# Caenorhabditis elegans dao-4 (Protein dao-4)

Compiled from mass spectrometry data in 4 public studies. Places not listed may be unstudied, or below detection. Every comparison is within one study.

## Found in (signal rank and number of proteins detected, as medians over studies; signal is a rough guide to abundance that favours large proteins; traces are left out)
- young adult	rank 2000 of 4900 (1 study)
- whole body	rank 2700 of 4900 (2 studies, 2200 to 3200)

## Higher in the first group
- day 15 vs day 1 of adulthood, wild type [whole adult C. elegans worms]: 2.7x (n=4)

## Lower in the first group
- ufd-3 mutant vs wild type [whole Caenorhabditis elegans worms]: 1.7x (n=3)